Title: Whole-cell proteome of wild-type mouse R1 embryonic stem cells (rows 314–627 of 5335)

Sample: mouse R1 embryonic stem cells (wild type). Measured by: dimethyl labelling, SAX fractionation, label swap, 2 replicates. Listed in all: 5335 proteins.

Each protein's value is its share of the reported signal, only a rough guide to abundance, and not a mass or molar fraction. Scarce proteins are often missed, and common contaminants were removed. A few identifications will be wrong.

Bzw1 (eIF5-mimic protein 2): 0.066%; Rps28 (Small ribosomal subunit protein eS28): 0.066%; Rpl8 (Large ribosomal subunit protein uL2): 0.066%; Kpna2 (Importin subunit alpha-1): 0.066%; Qars1 (Glutamine--tRNA ligase): 0.065%; Got2 (Aspartate aminotransferase, mitochondrial): 0.065%; Hnrnpab (Heterogeneous nuclear ribonucleoprotein A/B): 0.065%; Atp5pd (ATP synthase peripheral stalk subunit d, mitochondrial): 0.065%; Prmt5 (Protein arginine N-methyltransferase 5): 0.064%; Ola1 (Obg-like ATPase 1): 0.064%; Psmc6 (26S proteasome regulatory subunit 10B): 0.063%; Slc25a4 (ADP/ATP translocase 1): 0.063%; Upf1 (Regulator of nonsense transcripts 1): 0.063%; Slc2a3 (Solute carrier family 2, facilitated glucose transporter member 3): 0.063%; Slc3a2 (Amino acid transporter heavy chain SLC3A2): 0.063%; Gcn1 (Stalled ribosome sensor GCN1): 0.062%; Cul4b (Cullin-4B): 0.062%; Npepps (Puromycin-sensitive aminopeptidase): 0.062%; Srm (Spermidine synthase): 0.062%; Nup205 (Nucleoporin 205): 0.062%; Hnrnpm (Heterogeneous nuclear ribonucleoprotein M): 0.061%; Eif2s2 (Eukaryotic translation initiation factor 2 subunit 2): 0.061%; G3bp2 (Ras GTPase-activating protein-binding protein 2): 0.061%; Farsb (Phenylalanine--tRNA ligase beta subunit): 0.061%; G3bp1 (Ras GTPase-activating protein-binding protein 1): 0.061%; Edc4 (Enhancer of mRNA-decapping protein 4): 0.061%.
Tnpo1 (Transportin-1): 0.06%; Arf1/Arf3/Arf2 (ADP-ribosylation factor 1): 0.06%; Ptbp1 (Polypyrimidine tract-binding protein 1): 0.06%; Hdgf (Hepatoma-derived growth factor): 0.06%; Nars1 (Asparagine--tRNA ligase, cytoplasmic): 0.06%; Ldhb (L-lactate dehydrogenase B chain): 0.06%; Dnaja1 (DnaJ homolog subfamily A member 1): 0.06%; Hyou1 (Hypoxia up-regulated protein 1): 0.06%; Ssb (Lupus La protein homolog): 0.06%; Pebp1 (Phosphatidylethanolamine-binding protein 1): 0.06%; Rpl17 (Large ribosomal subunit protein uL22): 0.059%; Eef1d (Elongation factor 1-delta): 0.059%; Smc3 (Structural maintenance of chromosomes protein 3): 0.059%; Rps14 (Small ribosomal subunit protein uS11): 0.059%; Psmc1 (26S proteasome regulatory subunit 4): 0.058%; Rtcb (RNA-splicing ligase RtcB homolog): 0.058%; Dstn (Destrin): 0.058%; Glg1 (Golgi apparatus protein 1): 0.058%; Aimp1 (Aminoacyl tRNA synthase complex-interacting multifunctional protein 1): 0.058%; Ppm1g (Protein phosphatase 1G): 0.058%; Hdac1 (Histone deacetylase 1): 0.058%; Syncrip (Heterogeneous nuclear ribonucleoprotein Q): 0.057%; Eif3m (Eukaryotic translation initiation factor 3 subunit M): 0.057%; Ahnak (AHNAK nucleoprotein): 0.057%; Hnrnpc (Heterogeneous nuclear ribonucleoproteins C1/C2): 0.057%; Rpa1 (Replication protein A 70 kDa DNA-binding subunit): 0.056%.
Ctps1 (CTP synthase 1): 0.056%; Rangap1 (Ran GTPase-activating protein 1): 0.056%; Pnp (Purine nucleoside phosphorylase): 0.056%; Arpc2 (Actin-related protein 2/3 complex subunit 2): 0.056%; Rpl32 (Large ribosomal subunit protein eL32): 0.056%; Macf1 (Microtubule-actin cross-linking factor 1, isoforms 1/2/3/4): 0.055%; Usp14 (Ubiquitin carboxyl-terminal hydrolase 14): 0.055%; Rps10 (Small ribosomal subunit protein eS10): 0.055%; Ywhah (14-3-3 protein eta): 0.055%; Naa15 (N-alpha-acetyltransferase 15, NatA auxiliary subunit): 0.055%; Ncapd2 (Condensin complex subunit 1): 0.054%; Rpl18a (Large ribosomal subunit protein eL20): 0.054%; Etfa (Electron transfer flavoprotein subunit alpha, mitochondrial): 0.054%; Cnot1 (CCR4-NOT transcription complex subunit 1): 0.054%; Csde1 (Cold shock domain-containing protein E1): 0.054%; Septin2 (Septin-2): 0.054%; Aldh2 (Aldehyde dehydrogenase, mitochondrial): 0.054%; H4c1 (Histone H4): 0.053%; Ckap5 (Cytoskeleton-associated protein 5): 0.053%; Eif3d (Eukaryotic translation initiation factor 3 subunit D): 0.053%; Huwe1 (E3 ubiquitin-protein ligase HUWE1): 0.053%; Cops4 (COP9 signalosome complex subunit 4): 0.053%; Rpl19 (Large ribosomal subunit protein eL19): 0.053%; Cdk1 (Cyclin-dependent kinase 1): 0.053%; Rpl36 (Large ribosomal subunit protein eL36): 0.053%; Tardbp (TAR DNA-binding protein 43): 0.053%.
Mif (Macrophage migration inhibitory factor): 0.053%; Smarcad1 (SWI/SNF-related matrix-associated actin-dependent regulator of chromatin subfamily A containing DEAD/H box 1): 0.053%; Ide (Insulin-degrading enzyme): 0.052%; Atp6v1b2 (V-type proton ATPase subunit B, brain isoform): 0.052%; Bzw2 (eIF5-mimic protein 1): 0.052%; Sf3b1 (Splicing factor 3B subunit 1): 0.052%; Khsrp (Far upstream element-binding protein 2): 0.052%; Dnajc7 (DnaJ homolog subfamily C member 7): 0.052%; Mapre1 (Microtubule-associated protein RP/EB family member 1): 0.051%; Hmgcs1 (Hydroxymethylglutaryl-CoA synthase, cytoplasmic): 0.051%; Atp5po (ATP synthase peripheral stalk subunit OSCP, mitochondrial): 0.051%; Glo1 (Lactoylglutathione lyase): 0.051%; Umps (Uridine 5'-monophosphate synthase): 0.051%; Ddx21 (Nucleolar RNA helicase 2): 0.051%; Ube2n (Ubiquitin-conjugating enzyme E2 N): 0.051%; Ddx3x (ATP-dependent RNA helicase DDX3X): 0.051%; Ap2b1 (AP-2 complex subunit beta): 0.051%; Rpl34 (Large ribosomal subunit protein eL34): 0.051%; Pabpc4 (Polyadenylate-binding protein): 0.051%; Glrx3 (Glutaredoxin-3): 0.051%; Sdha (Succinate dehydrogenase [ubiquinone] flavoprotein subunit, mitochondrial): 0.05%; Rrm2 (Ribonucleoside-diphosphate reductase subunit M2): 0.05%; Eif2s1 (Eukaryotic translation initiation factor 2 subunit 1): 0.05%; Dhx15 (ATP-dependent RNA helicase DHX15): 0.05%; Cdv3 (Protein CDV3): 0.05%; Psmd7 (26S proteasome non-ATPase regulatory subunit 7): 0.05%.
Wars1 (Tryptophan--tRNA ligase, cytoplasmic): 0.05%; Mapk1 (Mitogen-activated protein kinase 1): 0.05%; Dpp3 (Dipeptidyl peptidase 3): 0.049%; Blmh (Bleomycin hydrolase): 0.049%; Hadha (Trifunctional enzyme subunit alpha, mitochondrial): 0.049%; Nsf (Vesicle-fusing ATPase): 0.049%; Stt3a (Dolichyl-diphosphooligosaccharide--protein glycosyltransferase subunit STT3A): 0.049%; Copb1 (Coatomer subunit beta): 0.049%; Ppib (Peptidyl-prolyl cis-trans isomerase B): 0.049%; Cbx3 (Chromobox protein homolog 3): 0.049%; Slc25a13 (Electrogenic aspartate/glutamate antiporter SLC25A13, mitochondrial): 0.048%; Cap1 (Adenylyl cyclase-associated protein 1): 0.048%; Ak2 (Adenylate kinase 2, mitochondrial): 0.048%; Rpl13a (Large ribosomal subunit protein uL13): 0.048%; Snx2 (Sorting nexin-2): 0.048%; Fdps (Farnesyl pyrophosphate synthase): 0.048%; Idh1 (Isocitrate dehydrogenase [NADP] cytoplasmic): 0.048%; Ganab (Neutral alpha-glucosidase AB): 0.048%; Mthfd1l (Monofunctional C1-tetrahydrofolate synthase, mitochondrial): 0.047%; U2af2 (Splicing factor U2AF 65 kDa subunit): 0.047%; Snrnp70 (U1 small nuclear ribonucleoprotein 70 kDa): 0.047%; Tomm70 (Mitochondrial import receptor subunit TOM70): 0.047%; Nono (Non-POU domain-containing octamer-binding protein): 0.047%; Psmd5 (26S proteasome non-ATPase regulatory subunit 5): 0.047%; Dis3 (Exosome complex exonuclease RRP44): 0.046%; Atp5f1c (ATP synthase F(1) complex subunit gamma, mitochondrial): 0.046%.
Birc6 (Dual E2 ubiquitin-conjugating enzyme/E3 ubiquitin-protein ligase BIRC6): 0.046%; Ehd1 (EH domain-containing protein 1): 0.046%; Adsl (Adenylosuccinate lyase): 0.046%; Pdhb (Pyruvate dehydrogenase E1 component subunit beta, mitochondrial): 0.046%; Thop1 (Thimet oligopeptidase): 0.046%; Plaa (Phospholipase A-2-activating protein): 0.046%; Psma3 (Proteasome subunit alpha type-3): 0.046%; Farsa (Phenylalanine--tRNA ligase alpha subunit): 0.045%; Glod4 (Glyoxalase domain-containing protein 4): 0.045%; Ciapin1 (Anamorsin): 0.045%; Naa50 (N-alpha-acetyltransferase 50): 0.045%; Capzb (F-actin-capping protein subunit beta): 0.045%; Eif3h (Eukaryotic translation initiation factor 3 subunit H): 0.045%; Rps15a (Small ribosomal subunit protein uS8): 0.045%; Rps24 (Small ribosomal subunit protein eS24): 0.045%; Vps35 (Vacuolar protein sorting-associated protein 35): 0.045%; Eif4g2 (Eukaryotic translation initiation factor 4 gamma 2): 0.045%; Ppp1r7 (Protein phosphatase 1 regulatory subunit 7): 0.045%; Cul2 (Cullin-2): 0.045%; Api5 (Apoptosis inhibitor 5): 0.045%; Hnrnpl (RRM domain-containing protein): 0.045%; Idh2 (Isocitrate dehydrogenase [NADP], mitochondrial): 0.045%; Copb2 (Coatomer subunit beta'): 0.045%; Sf3b3 (Splicing factor 3B subunit 3): 0.044%; Fh (Fumarate hydratase, mitochondrial): 0.044%; Ipo9 (Importin-9): 0.043%.
Napa (Alpha-soluble NSF attachment protein): 0.043%; Oat (Ornithine aminotransferase, mitochondrial): 0.043%; Rpl38 (Large ribosomal subunit protein eL38): 0.043%; Park7 (Parkinson disease protein 7 homolog): 0.043%; Nsfl1c (NSFL1 cofactor p47): 0.043%; L1td1 (LINE-1 type transposase domain-containing protein 1): 0.043%; Ogt (UDP-N-acetylglucosamine--peptide N-acetylglucosaminyltransferase 110 kDa subunit): 0.043%; Rps6ka1 (Ribosomal protein S6 kinase alpha-1): 0.043%; Ube2v1/Ube2v2 (Ubiquitin-conjugating enzyme E2 variant 1): 0.043%; Dhx9 (ATP-dependent RNA helicase A): 0.042%; Ube2i (SUMO-conjugating enzyme UBC9): 0.042%; Ube2l3 (Ubiquitin-conjugating enzyme E2 L3): 0.042%; Rpn2 (Dolichyl-diphosphooligosaccharide--protein glycosyltransferase subunit 2): 0.042%; Uggt1 (UDP-glucose:glycoprotein glucosyltransferase 1): 0.042%; Sf3a1 (Splicing factor 3A subunit 1): 0.042%; Cnn3 (Calponin-3): 0.042%; Rpl12 (Large ribosomal subunit protein uL11): 0.041%; Dnaja2 (DnaJ homolog subfamily A member 2): 0.041%; Rbm8a (RNA-binding protein 8A): 0.041%; Rnmt (mRNA cap guanine-N(7) methyltransferase): 0.041%; Nup133 (Nuclear pore complex protein Nup133): 0.041%; Ywhag (14-3-3 protein gamma): 0.041%; Caprin1 (Caprin-1): 0.041%; Psmb5 (Proteasome subunit beta type-5): 0.041%; Tcerg1 (Transcription elongation regulator 1): 0.04%; Puf60 (Poly(U)-binding-splicing factor PUF60): 0.04%.
Tnpo3 (Transportin-3): 0.04%; Cyb5r3 (NADH-cytochrome b5 reductase 3): 0.04%; Ipo7 (Importin-7): 0.04%; Uqcrc2 (Cytochrome b-c1 complex subunit 2, mitochondrial): 0.04%; Hdlbp (Vigilin): 0.04%; Psmd14 (26S proteasome non-ATPase regulatory subunit 14): 0.04%; Rplp1 (Large ribosomal subunit protein P1): 0.04%; Anxa6 (Annexin A6): 0.04%; Psma1 (Proteasome subunit alpha type-1): 0.039%; Trnt1 (CCA tRNA nucleotidyltransferase 1, mitochondrial): 0.039%; Kif5b (Kinesin-1 heavy chain): 0.039%; Nup98 (Nuclear pore complex protein Nup98-Nup96): 0.039%; Uchl3/Uchl4 (Ubiquitin carboxyl-terminal hydrolase isozyme L3): 0.039%; Cfdp1 (Craniofacial development protein 1): 0.039%; Pfkl (ATP-dependent 6-phosphofructokinase, liver type): 0.039%; Vdac2 (Non-selective voltage-gated ion channel VDAC2): 0.039%; Capza2 (F-actin-capping protein subunit alpha-2): 0.039%; Ybx1 (Y-box-binding protein 1): 0.039%; Tagln2 (Transgelin-2): 0.038%; Eif2s3x (Eukaryotic translation initiation factor 2 subunit 3, X-linked): 0.038%; Rps26 (Small ribosomal subunit protein eS26): 0.038%; Ube2c (Ubiquitin-conjugating enzyme E2 C): 0.038%; Calu (Calumenin): 0.038%; Ctnnb1 (Catenin beta-1): 0.038%; Psme3 (Proteasome activator complex subunit 3): 0.038%; Eif3k (Eukaryotic translation initiation factor 3 subunit K): 0.038%.
Ap2a1 (AP-2 complex subunit alpha-1): 0.038%; Sart3 (Spliceosome associated factor 3, U4/U6 recycling protein): 0.038%; Gpd2 (Glycerol-3-phosphate dehydrogenase, mitochondrial): 0.037%; Sfn (14-3-3 protein sigma): 0.037%; Nup155 (Nuclear pore complex protein Nup155): 0.037%; Txnl1 (Thioredoxin-like protein 1): 0.037%; Ktn1 (Kinectin 1): 0.037%; Cops6 (COP9 signalosome complex subunit 6): 0.037%; Elob (Elongin-B): 0.037%; Tcea1 (Transcription elongation factor A protein 1): 0.036%; Cops2 (COP9 signalosome complex subunit 2): 0.036%; Chordc1 (Cysteine and histidine-rich domain-containing protein 1): 0.036%; Atp5pb (ATP synthase peripheral stalk subunit b, mitochondrial): 0.036%; Sf3a3 (Splicing factor 3A subunit 3): 0.036%; Rab1b (Ras-related protein Rab-1B): 0.036%; Eif2a (Eukaryotic translation initiation factor 2A): 0.036%; Matr3 (Matrin-3): 0.036%; Srrt (Serrate RNA effector molecule homolog): 0.036%; Ubqln1 (Ubiquilin-1): 0.036%; Ctbp2 (C-terminal-binding protein 2): 0.035%; Cs (Citrate synthase, mitochondrial): 0.035%; Snx5 (Sorting nexin-5): 0.035%; Bub3 (Mitotic checkpoint protein BUB3): 0.035%; Smarcc1 (SWI/SNF complex subunit SMARCC1): 0.035%; Trip12 (E3 ubiquitin-protein ligase TRIP12): 0.035%; Cars1 (Cysteine--tRNA ligase, cytoplasmic): 0.034%.
Tjp2 (Tight junction protein 2): 0.034%; Actr3 (Actin-related protein 3): 0.034%; Xrcc6 (X-ray repair cross-complementing protein 6): 0.034%; Get3 (ATPase GET3): 0.034%; Aifm1 (Apoptosis-inducing factor 1, mitochondrial): 0.034%; Helb (DNA helicase B): 0.034%; Aprt (Adenine phosphoribosyltransferase): 0.034%; Pfas (Phosphoribosylformylglycinamidine synthase): 0.034%; Prpf4 (U4/U6 small nuclear ribonucleoprotein Prp4): 0.034%; Sars1 (Serine--tRNA ligase, cytoplasmic): 0.034%; Nampt (Nicotinamide phosphoribosyltransferase): 0.034%; Rpl22 (Large ribosomal subunit protein eL22): 0.034%; Rad23b (UV excision repair protein RAD23 homolog B): 0.034%; Rbm25 (RNA-binding protein 25): 0.034%; Smc4 (Structural maintenance of chromosomes protein 4): 0.034%; Xpnpep1 (Xaa-Pro aminopeptidase 1): 0.034%; Septin7 (Septin-7): 0.033%; Esrrb (Steroid hormone receptor ERR2): 0.033%; Ezr (Ezrin): 0.033%; Anp32e (Acidic leucine-rich nuclear phosphoprotein 32 family member E): 0.033%; Ppat (Amidophosphoribosyltransferase): 0.033%; Mtrex (Exosome RNA helicase MTR4): 0.033%; Acaca (Acetyl-CoA carboxylase 1): 0.033%; Eif3j1/Eif3j2 (Eukaryotic translation initiation factor 3 subunit J-A): 0.033%; Wdr77 (Methylosome protein WDR77): 0.033%; Nrdc (Nardilysin): 0.033%.
Ddx1 (ATP-dependent RNA helicase DDX1): 0.032%; Stmn2 (Stathmin-2): 0.032%; Prps1 (Ribose-phosphate pyrophosphokinase 1): 0.032%; Gemin5 (Gem-associated protein 5): 0.032%; Gnpda1 (Glucosamine-6-phosphate deaminase 1): 0.032%; Psmb3 (Proteasome subunit beta type-3): 0.032%; Pgls (6-phosphogluconolactonase): 0.032%; Idh3b (Isocitrate dehydrogenase): 0.032%; Cul1 (Cullin-1): 0.032%; Otub1 (Ubiquitin thioesterase OTUB1): 0.032%; Mad2l1 (Mitotic spindle assembly checkpoint protein MAD2A): 0.032%; Gspt1 (Eukaryotic peptide chain release factor GTP-binding subunit ERF3A): 0.032%; Eif4a3 (Eukaryotic initiation factor 4A-III): 0.032%; Prpf19 (Pre-mRNA-processing factor 19): 0.031%; G6pdx (Glucose-6-phosphate 1-dehydrogenase X): 0.031%; C1qbp (Complement component 1 Q subcomponent-binding protein, mitochondrial): 0.031%; Bcap31 (B-cell receptor-associated protein 31): 0.031%; Ndufa4 (Cytochrome c oxidase subunit NDUFA4): 0.031%; Nfatc2ip (NFATC2-interacting protein): 0.031%; Aldh18a1 (Delta-1-pyrroline-5-carboxylate synthase): 0.031%; Rtn4 (Reticulon-4): 0.031%; Hspa14 (Heat shock 70 kDa protein 14): 0.031%; Mthfd2 (Bifunctional methylenetetrahydrofolate dehydrogenase/cyclohydrolase, mitochondrial): 0.031%; Dnajc13 (DnaJ heat shock protein family (Hsp40) member C13): 0.031%; Eif5b (Eukaryotic translation initiation factor 5B): 0.031%; Psmb2 (Proteasome subunit beta type-2): 0.031%.
Gsr (Glutathione reductase, mitochondrial): 0.031%; Lonp1 (Lon protease homolog, mitochondrial): 0.031%; Cox4i1 (Cytochrome c oxidase subunit 4 isoform 1, mitochondrial): 0.031%; Ube4b (Ubiquitin conjugation factor E4 B): 0.031%; Prdx4 (Peroxiredoxin-4): 0.031%; Vcl (Vinculin): 0.031%; Ddx17 (Probable ATP-dependent RNA helicase DDX17): 0.031%; Uba6 (Ubiquitin-like modifier-activating enzyme 6): 0.03%; Vim (Vimentin): 0.03%; Eloc (Elongin-C): 0.03%; Phgdh (D-3-phosphoglycerate dehydrogenase): 0.03%; Pds5a (Sister chromatid cohesion protein PDS5 homolog A): 0.03%; Rbm12 (RNA-binding protein 12): 0.03%; Alpl (Alkaline phosphatase, tissue-nonspecific isozyme): 0.03%; Psmd4 (26S proteasome non-ATPase regulatory subunit 4): 0.03%; Wdr1 (WD repeat-containing protein 1): 0.03%; Gstp1 (Glutathione S-transferase P 1): 0.03%; Pbdc1 (Protein PBDC1): 0.029%; Ddx39b (Spliceosome RNA helicase Ddx39b): 0.029%; Rps17 (Small ribosomal subunit protein eS17): 0.029%; Cluh (Clustered mitochondria protein homolog): 0.029%; Pycr2 (Pyrroline-5-carboxylate reductase 2): 0.029%; Sod1 (Superoxide dismutase [Cu-Zn]): 0.029%; Gnb1 (Guanine nucleotide-binding protein G(I)/G(S)/G(T) subunit beta-1): 0.029%; Slc16a1 (Monocarboxylate transporter 1): 0.029%; Dnmt1 (DNA (cytosine-5)-methyltransferase 1): 0.029%.
Anln (Anillin): 0.029%; Supt16h (FACT complex subunit SPT16): 0.029%.